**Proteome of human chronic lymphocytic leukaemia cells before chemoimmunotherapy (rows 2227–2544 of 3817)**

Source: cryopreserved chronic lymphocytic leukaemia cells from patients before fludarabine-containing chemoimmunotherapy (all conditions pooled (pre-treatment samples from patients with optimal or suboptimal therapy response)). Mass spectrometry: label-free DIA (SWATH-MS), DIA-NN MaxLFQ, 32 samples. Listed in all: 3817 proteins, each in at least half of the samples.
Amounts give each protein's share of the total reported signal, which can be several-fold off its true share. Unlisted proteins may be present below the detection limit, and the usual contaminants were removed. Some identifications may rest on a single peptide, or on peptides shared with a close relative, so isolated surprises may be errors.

Symbol	Protein name	Abundance (ppm)
RBM5	RNA-binding protein 5	54
YTHDC1	YTH domain-containing protein 1	54
CCDC22	Coiled-coil domain-containing protein 22	54
OGA	Protein O-GlcNAcase	54
GHDC	GH3 domain-containing protein	54
HDGFL2	Hepatoma-derived growth factor-related protein 2	54
RUNX3	Runt-related transcription factor 3	54
RABGAP1L	Rab GTPase-activating protein 1-like	54
TMLHE	Trimethyllysine dioxygenase, mitochondrial	54
FLII	Protein flightless-1 homolog	54
PRUNE1	Exopolyphosphatase PRUNE1	54
COX20	Cytochrome c oxidase assembly protein COX20, mitochondrial	54
PPP6R2	Serine/threonine-protein phosphatase 6 regulatory subunit 2	54
SLC25A4	ADP/ATP translocase 1	54
OGFR	Opioid growth factor receptor	54
WNK1	Serine/threonine-protein kinase WNK1	54
PPM1F	Protein phosphatase 1F	54
SH3GLB2	Endophilin-B2	54
ELMOD2	ELMO domain-containing protein 2	54
PARVG	Gamma-parvin	54
HEATR1	HEAT repeat-containing protein 1	54
NDUFA12	NADH dehydrogenase [ubiquinone] 1 alpha subcomplex subunit 12	54
TACO1	Translational activator of cytochrome c oxidase 1	54
ATP6V1G1	V-type proton ATPase subunit G 1	54
MPST	3-mercaptopyruvate sulfurtransferase	53
CTPS1	CTP synthase 1	53
ABCF3	ATP-binding cassette sub-family F member 3	53
LACTB	Serine beta-lactamase-like protein LACTB, mitochondrial	53
CRTC1	CREB-regulated transcription coactivator 1	53
PGP	Glycerol-3-phosphate phosphatase	53
STX5	Syntaxin-5	53
MICAL3	[F-actin]-monooxygenase MICAL3	53
RPS23	Small ribosomal subunit protein uS12	53
UQCRFS1	Cytochrome b-c1 complex subunit Rieske, mitochondrial	53
VTA1	Vacuolar protein sorting-associated protein VTA1 homolog	53
USP8	Ubiquitin carboxyl-terminal hydrolase 8	53
OTULIN	Ubiquitin thioesterase otulin	53
SEC23IP	SEC23-interacting protein	53
FOXO1	Forkhead box protein O1	53
SEC61A1	Protein transport protein Sec61 subunit alpha isoform 1	53
NXF1	Nuclear RNA export factor 1	53
SCO1	Protein SCO1 homolog, mitochondrial	53
TFB1M	Dimethyladenosine transferase 1, mitochondrial	53
BTLA	B- and T-lymphocyte attenuator	53
TMSB10	Thymosin beta-10	53
COX7A2L	Cytochrome c oxidase subunit 7A2-like, mitochondrial	53
DNAJC10	DnaJ homolog subfamily C member 10	52
PGM2L1	Glucose 1,6-bisphosphate synthase	52
FAM50A	Protein FAM50A	52
CSTF2T	Cleavage stimulation factor subunit 2 tau variant	52
PDLIM2	PDZ and LIM domain protein 2	52
POLR1C	DNA-directed RNA polymerases I and III subunit RPAC1	52
ETF1	Eukaryotic peptide chain release factor subunit 1	52
STK38	Serine/threonine-protein kinase 38	52
MSH6	DNA mismatch repair protein Msh6	52
HS1BP3	HCLS1-binding protein 3	52
GRWD1	Glutamate-rich WD repeat-containing protein 1	52
UBE3A	Ubiquitin-protein ligase E3A	52
PITPNB	Phosphatidylinositol transfer protein beta isoform	52
VAV2	Guanine nucleotide exchange factor VAV2	52
CCDC88A	Girdin	52
HDHD2	Haloacid dehalogenase-like hydrolase domain-containing protein 2	52
AGPS	Alkyldihydroxyacetonephosphate synthase, peroxisomal	52
DDX21	Nucleolar RNA helicase 2	52
L2HGDH	L-2-hydroxyglutarate dehydrogenase, mitochondrial	52
PDK1	[Pyruvate dehydrogenase (acetyl-transferring)] kinase isozyme 1, mitochondrial	52
RPL28	Large ribosomal subunit protein eL28	52
TM9SF4	Transmembrane 9 superfamily member 4	52
ABCC1	Multidrug resistance-associated protein 1	52
NDUFB5	NADH dehydrogenase [ubiquinone] 1 beta subcomplex subunit 5, mitochondrial	52
TRIM38	E3 ubiquitin-protein ligase TRIM38	52
TFG	Protein TFG	52
TP53I3	Quinone oxidoreductase PIG3	52
RIOX1	Ribosomal oxygenase 1	51
METTL14	N(6)-adenosine-methyltransferase non-catalytic subunit METTL14	51
SLC44A2	Choline transporter-like protein 2	51
DSTN	Destrin	51
CASP8	Caspase-8	51
MRPS2	Small ribosomal subunit protein uS2m	51
TBCEL	Tubulin-specific chaperone cofactor E-like protein	51
B3GAT3	Galactosylgalactosylxylosylprotein 3-beta-glucuronosyltransferase 3	51
CARHSP1	Calcium-regulated heat-stable protein 1	51
BLVRA	Biliverdin reductase A	51
SMPD4	Sphingomyelin phosphodiesterase 4	51
KYAT1	Kynurenine--oxoglutarate transaminase 1	51
MAN2B1	Lysosomal alpha-mannosidase	51
SEPTIN11	Septin-11	51
HLA-DQA2	HLA class II histocompatibility antigen, DQ alpha 2 chain	51
TRMT6	tRNA (adenine(58)-N(1))-methyltransferase non-catalytic subunit TRM6	51
SP100	Nuclear autoantigen Sp-100	51
NOL6	Nucleolar protein 6	51
RASGRP2	RAS guanyl-releasing protein 2	51
MDC1	Mediator of DNA damage checkpoint protein 1	51
HLA-DPA1	HLA class II histocompatibility antigen, DP alpha 1 chain	51
UTP18	U3 small nucleolar RNA-associated protein 18 homolog	51
TPK1	Thiamine pyrophosphokinase 1	51
LEMD3	Inner nuclear membrane protein Man1	51
HEATR5B	HEAT repeat-containing protein 5B	51
TXNL4A	Thioredoxin-like protein 4A	51
BROX	BRO1 domain-containing protein BROX	51
INO80E	INO80 complex subunit E	51
RBM38	RNA-binding protein 38	50
MDM1	Nuclear protein MDM1	50
CD55	Complement decay-accelerating factor	50
MAN2A1	Alpha-mannosidase 2	50
CRNKL1	Crooked neck-like protein 1	50
MFAP1	Microfibrillar-associated protein 1	50
PRRC1	Protein PRRC1	50
SSR3	Translocon-associated protein subunit gamma	50
CFDP1	Craniofacial development protein 1	50
GORASP2	Golgi reassembly-stacking protein 2	50
LCLAT1	Lysocardiolipin acyltransferase 1	50
CLP1	Polyribonucleotide 5'-hydroxyl-kinase Clp1	50
UBXN6	UBX domain-containing protein 6	50
SSU72	RNA polymerase II subunit A C-terminal domain phosphatase SSU72	50
COQ6	Ubiquinone biosynthesis monooxygenase COQ6, mitochondrial	50
RPL35	Large ribosomal subunit protein uL29	50
SNX17	Sorting nexin-17	50
MGST3	Glutathione S-transferase 3, mitochondrial	50
GATB	Glutamyl-tRNA(Gln) amidotransferase subunit B, mitochondrial	50
APTX	Aprataxin	50
CBFB	Core-binding factor subunit beta	50
MFSD10	Major facilitator superfamily domain-containing protein 10	50
MFN2	Mitofusin-2	50
RHOH	Rho-related GTP-binding protein RhoH	50
MYO1E	Unconventional myosin-Ie	50
LPP	Lipoma-preferred partner	50
HDAC7	Histone deacetylase 7	49
EIF2A	Eukaryotic translation initiation factor 2A	49
NUP58	Nucleoporin p58/p45	49
POLR2H	DNA-directed RNA polymerases I, II, and III subunit RPABC3	49
SUPV3L1	ATP-dependent RNA helicase SUPV3L1, mitochondrial	49
CENPB	Major centromere autoantigen B	49
EXOC3	Exocyst complex component 3	49
PANK2	Pantothenate kinase 2, mitochondrial	49
PLRG1	Pleiotropic regulator 1	49
PGGHG	Protein-glucosylgalactosylhydroxylysine glucosidase	49
POLR2C	DNA-directed RNA polymerase II subunit RPB3	49
NACC1	Nucleus accumbens-associated protein 1	49
ARL2	ADP-ribosylation factor-like protein 2	49
LCMT1	Leucine carboxyl methyltransferase 1	49
ARFGAP2	ADP-ribosylation factor GTPase-activating protein 2	49
SHTN1	Shootin-1	49
GANC	Neutral alpha-glucosidase C	49
MEN1	Menin	49
PHF3	PHD finger protein 3	49
ABHD16A	Phosphatidylserine lipase ABHD16A	49
TMEM205	Transmembrane protein 205	49
PABPC1	Polyadenylate-binding protein 1	49
PIK3R1	Phosphatidylinositol 3-kinase regulatory subunit alpha	49
BCL11A	BCL11 transcription factor A	49
HSPBP1	Hsp70-binding protein 1	49
WDR81	WD repeat-containing protein 81	49
TPRKB	EKC/KEOPS complex subunit TPRKB	49
ATP1B3	Sodium/potassium-transporting ATPase subunit beta-3	49
RPAP3	RNA polymerase II-associated protein 3	48
SHMT1	Serine hydroxymethyltransferase, cytosolic	48
FNTA	Protein farnesyltransferase/geranylgeranyltransferase type-1 subunit alpha	48
FGG	Fibrinogen gamma chain	48
MYO9B	Unconventional myosin-IXb	48
TAF15	TATA-binding protein-associated factor 2N	48
CNIH4	Protein cornichon homolog 4	48
KDM4B	Lysine-specific demethylase 4B	48
INTS10	Integrator complex subunit 10	48
CBLL1	E3 ubiquitin-protein ligase Hakai	48
SCRN2	Secernin-2	48
XPOT	Exportin-T	48
BANK1	B-cell scaffold protein with ankyrin repeats	48
ARHGEF7	Rho guanine nucleotide exchange factor 7	48
CNOT9	CCR4-NOT transcription complex subunit 9	48
MRPL19	Large ribosomal subunit protein bL19m	48
MRPL53	Large ribosomal subunit protein mL53	48
VPS26C	Vacuolar protein sorting-associated protein 26C	48
TRAPPC2L	Trafficking protein particle complex subunit 2-like protein	48
DNAJC7	DnaJ homolog subfamily C member 7	48
STRAP	Serine-threonine kinase receptor-associated protein	48
SNX27	Sorting nexin-27	48
TLE5	TLE family member 5	48
AP3D1	AP-3 complex subunit delta-1	48
MYO18A	Unconventional myosin-XVIIIa	48
DOK2	Docking protein 2	48
NFKB2	Nuclear factor NF-kappa-B p100 subunit	47
GBE1	1,4-alpha-glucan-branching enzyme	47
INPP5F	Phosphatidylinositide phosphatase SAC2	47
CBX7	Chromobox protein homolog 7	47
ZC3H4	Zinc finger CCCH domain-containing protein 4	47
MAP2K6	Dual specificity mitogen-activated protein kinase kinase 6	47
GOLGA3	Golgin subfamily A member 3	47
CRTC2	CREB-regulated transcription coactivator 2	47
MX1	Interferon-induced GTP-binding protein Mx1	47
SCAMP3	Secretory carrier-associated membrane protein 3	47
PTPRE	Receptor-type tyrosine-protein phosphatase epsilon	47
PPP1R12A	Protein phosphatase 1 regulatory subunit 12A	47
CD200	OX-2 membrane glycoprotein	47
MRPS22	Small ribosomal subunit protein mS22	47
PSMD12	26S proteasome non-ATPase regulatory subunit 12	47
MRPL4	Large ribosomal subunit protein uL4m	47
PTPN12	Tyrosine-protein phosphatase non-receptor type 12	47
EMC7	Endoplasmic reticulum membrane protein complex subunit 7	47
AP3M1	AP-3 complex subunit mu-1	47
PCBD1	Pterin-4-alpha-carbinolamine dehydratase	47
NUBP2	Cytosolic Fe-S cluster assembly factor NUBP2	47
DENND2D	DENN domain-containing protein 2D	47
UBR7	Putative E3 ubiquitin-protein ligase UBR7	47
NELFB	Negative elongation factor B	47
HMGN2	Non-histone chromosomal protein HMG-17	47
TATDN1	Deoxyribonuclease TATDN1	47
INPP5B	Type II inositol 1,4,5-trisphosphate 5-phosphatase	47
SEC24B	Protein transport protein Sec24B	47
SAMD9	Sterile alpha motif domain-containing protein 9	47
RPL23	Large ribosomal subunit protein uL14	47
STUB1	E3 ubiquitin-protein ligase CHIP	47
RASSF5	Ras association domain-containing protein 5	46
MED1	Mediator of RNA polymerase II transcription subunit 1	46
ELP1	Elongator complex protein 1	46
OAS3	2'-5'-oligoadenylate synthase 3	46
DENND11	DENN domain-containing protein 11	46
LARS2	Leucine--tRNA ligase, mitochondrial	46
PMVK	Phosphomevalonate kinase	46
GMEB2	Glucocorticoid modulatory element-binding protein 2	46
SPTLC1	Serine palmitoyltransferase 1	46
PSD4	PH and SEC7 domain-containing protein 4	46
SIRT3	NAD-dependent protein deacetylase sirtuin-3, mitochondrial	46
RBBP4	Histone-binding protein RBBP4	46
RPS6KA1	Ribosomal protein S6 kinase alpha-1	46
RPL27A	Large ribosomal subunit protein uL15	46
SYF2	Pre-mRNA-splicing factor SYF2	46
RFC3	Replication factor C subunit 3	46
PREX1	Phosphatidylinositol 3,4,5-trisphosphate-dependent Rac exchanger 1 protein	46
TASOR	Protein TASOR	46
NDUFB6	NADH dehydrogenase [ubiquinone] 1 beta subcomplex subunit 6	46
GNG5	Guanine nucleotide-binding protein G(I)/G(S)/G(O) subunit gamma-5	46
WDR11	WD repeat-containing protein 11	46
CCDC127	Coiled-coil domain-containing protein 127	46
UNC13D	Protein unc-13 homolog D	46
SFXN2	Sideroflexin-2	46
PIP4P1	Type 1 phosphatidylinositol 4,5-bisphosphate 4-phosphatase	46
FAM98C	Protein FAM98C	46
EXOC2	Exocyst complex component 2	46
EXOSC10	Exosome complex component 10	46
TPM3	Tropomyosin alpha-3 chain	46
JAGN1	Protein jagunal homolog 1	46
NMNAT1	Nicotinamide/nicotinic acid mononucleotide adenylyltransferase 1	46
RBM26	RNA-binding protein 26	46
FASN	Fatty acid synthase	46
NAA50	N-alpha-acetyltransferase 50	46
MIOS	GATOR2 complex protein MIOS	45
SPAST	Spastin	45
CRYL1	Lambda-crystallin homolog	45
VCPIP1	Deubiquitinating protein VCPIP1	45
PRPF4	U4/U6 small nuclear ribonucleoprotein Prp4	45
NDUFS7	NADH dehydrogenase [ubiquinone] iron-sulfur protein 7, mitochondrial	45
PNPLA8	Calcium-independent phospholipase A2-gamma	45
ROMO1	Reactive oxygen species modulator 1	45
DIP2B	Disco-interacting protein 2 homolog B	45
AP1S1	AP-1 complex subunit sigma-1A	45
DLGAP4	Disks large-associated protein 4	45
AMPD2	AMP deaminase 2	45
RSBN1	Lysine-specific demethylase 9	45
PCBD2	Pterin-4-alpha-carbinolamine dehydratase 2	45
PRPS1	Ribose-phosphate pyrophosphokinase 1	45
ATL3	Atlastin-3	45
PRAG1	Inactive tyrosine-protein kinase PRAG1	45
PANK4	4'-phosphopantetheine phosphatase	45
ACSL5	Long-chain-fatty-acid--CoA ligase 5	45
FLAD1	FAD synthase	45
SMARCD2	SWI/SNF-related matrix-associated actin-dependent regulator of chromatin subfamily D member 2	45
TOR1AIP2	Torsin-1A-interacting protein 2	45
USP24	Ubiquitin carboxyl-terminal hydrolase 24	45
VAMP3	Vesicle-associated membrane protein 3	45
PBRM1	Protein polybromo-1	45
ARF4	ADP-ribosylation factor 4	45
GATAD2A	Transcriptional repressor p66-alpha	45
ARRB2	Beta-arrestin-2	45
IRF9	Interferon regulatory factor 9	45
LXN	Latexin	44
POLR2I	DNA-directed RNA polymerase II subunit RPB9	44
ST14	Suppressor of tumorigenicity 14 protein	44
MRPL50	Large ribosomal subunit protein mL50	44
SPN	Leukosialin	44
LIG3	DNA ligase 3	44
DHX38	Pre-mRNA-splicing factor ATP-dependent RNA helicase PRP16	44
NUDT16	U8 snoRNA-decapping enzyme	44
TERF2	Telomeric repeat-binding factor 2	44
GLTP	Glycolipid transfer protein	44
HACD3	Very-long-chain (3R)-3-hydroxyacyl-CoA dehydratase 3	44
GTPBP1	GTP-binding protein 1	44
EIF2AK2	Interferon-induced, double-stranded RNA-activated protein kinase	44
TCIRG1	V-type proton ATPase 116 kDa subunit a 3	44
BCS1L	Mitochondrial chaperone BCS1	44
BECN1	Beclin-1	44
LRWD1	Leucine-rich repeat and WD repeat-containing protein 1	44
IRF2BPL	Probable E3 ubiquitin-protein ligase IRF2BPL	44
WDR36	WD repeat-containing protein 36	44
MTMR14	Phosphatidylinositol-3,5-bisphosphate 3-phosphatase MTMR14	44
PRCC	Proline-rich protein PRCC	44
PRKRA	Interferon-inducible double-stranded RNA-dependent protein kinase activator A	44
ACTR1B	Beta-centractin	44
LY75	Lymphocyte antigen 75	44
RGS14	Regulator of G-protein signaling 14	44
BORCS7	BLOC-1-related complex subunit 7	44
SPEN	Msx2-interacting protein	43
CEACAM1	Cell adhesion molecule CEACAM1	43
SEC23B	Protein transport protein Sec23B	43
MED14	Mediator of RNA polymerase II transcription subunit 14	43
RPL9	Large ribosomal subunit protein uL6	43
RBM4	RNA-binding protein 4	43
NEK7	Serine/threonine-protein kinase Nek7	43
TRUB1	Pseudouridylate synthase TRUB1	43
ARMCX3	Armadillo repeat-containing X-linked protein 3	43
PPOX	Protoporphyrinogen oxidase	43
CMPK1	UMP-CMP kinase	43
HDAC2	Histone deacetylase 2	43
TERF2IP	Telomeric repeat-binding factor 2-interacting protein 1	43
NDC1	Nucleoporin NDC1	43
THEMIS2	Protein THEMIS2	43
MTPN	Myotrophin	43
DIDO1	Death-inducer obliterator 1	43